== JEN1 (Carboxylic acid transporter protein homolog) in Saccharomyces cerevisiae ==

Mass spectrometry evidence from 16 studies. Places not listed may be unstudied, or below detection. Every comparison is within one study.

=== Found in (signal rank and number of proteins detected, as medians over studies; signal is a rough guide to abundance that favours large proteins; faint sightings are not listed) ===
- colonies | #710 of 2500 (1 study)

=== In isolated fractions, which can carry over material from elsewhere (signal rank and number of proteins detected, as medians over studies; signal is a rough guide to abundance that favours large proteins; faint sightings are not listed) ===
- cultured cells, mitochondria | #240 of 2800 (3 studies, 210 to 910)
- cultured cells, vacuoles | #390 of 2000 (1 study)

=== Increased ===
- whi2 deletion vs wild type [Saccharomyces cerevisiae P1 strain colonies grown 4 days on GMA medium]: 1.7-fold (n=3)
- psr1 psr2 double deletion vs wild type [Saccharomyces cerevisiae P1 strain colonies grown 4 days on GMA medium]: 1.7-fold (n=3)
- 2 h glycerol at 37°C vs glucose, wild type [Saccharomyces cerevisiae BY4741 cells]: 1.8-fold (n=4)
- ethanol vs glucose as carbon source, wild type [Saccharomyces cerevisiae cells]: quantified only in WT ethanol (n=4)
- oleate vs glucose as carbon source [whole cells of Saccharomyces cerevisiae strain BY4741]: 120-fold (n=4)
- glucose starvation in SC medium for 20 h vs exponential growth in glucose medium [haploid Saccharomyces cerevisiae cells grown in SCD medium]: 2.4-fold (n=4)
- prior heat shock vs no heat shock, 1 h glucose starvation [haploid Saccharomyces cerevisiae cells grown in SCD medium]: 2.6-fold (n=4)

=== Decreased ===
- nitrogen limitation (C/N 30) vs carbon limitation [Saccharomyces cerevisiae chemostat cultures at dilution rate 0.2 per hour]: 38-fold (n=2)
- nitrogen limitation (C/N 50) vs carbon limitation [Saccharomyces cerevisiae chemostat cultures at dilution rate 0.2 per hour]: 130-fold (n=2)
- nitrogen limitation (C/N 115) vs carbon limitation [Saccharomyces cerevisiae chemostat cultures at dilution rate 0.2 per hour]: 95-fold (n=2)
- two-compartment scale-down system with glucose gradients vs single well-mixed chemostat [glucose-limited chemostat cultures of Saccharomyces cerevisiae CEN.PK113-7D]: 2.3-fold (n=18)
- 30 min recovery vs YPE growth, wild type [Saccharomyces cerevisiae cells]: 7.4-fold (n=3)
- 2 h recovery vs YPE growth, wild type [Saccharomyces cerevisiae cells]: 9.2-fold (n=3)
- 10 h vs 0 h in sporulation medium [diploid SK1 budding yeast cells]: 2-fold (n=3)
- PSD1 overexpression import stress vs no stress [whole-cell lysates of W303 yeast expressing V5-Pdr3]: 2-fold (n=3)
- 37 °C vs 23 °C in wild type [mitochondria isolated from Saccharomyces cerevisiae YPH499 cells]: 2.3-fold (n=4)

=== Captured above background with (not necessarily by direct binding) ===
- Xrn1-TAP eluate vs total cell extract, post-diauxic shift [Xrn1-TAP affinity purifications from Saccharomyces cerevisiae (BY4741 background) vs total cell extracts of Saccharomyces cerevisiae Xrn1-TAP strain (BY4741 background)]: 9.1-fold (n=3)
- Hsp78-GFP pull-down vs control pull-down [anti-GFP pull-downs from Saccharomyces cerevisiae cells grown in galactose medium]: quantified only in WT Hsp78-GFP (n=4)

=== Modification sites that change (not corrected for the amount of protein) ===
- S603 and/or S606 phosphorylation (P36035): 8 days of starvation vs exponential growth, both untreated [Saccharomyces cerevisiae cells grown in SD medium]: quantified only in day 8 untreated (n=3)
- S66 and/or T70 phosphorylation (P36035): 8 days of starvation vs exponential growth, both untreated [Saccharomyces cerevisiae cells grown in SD medium]: quantified only in day 8 untreated (n=3)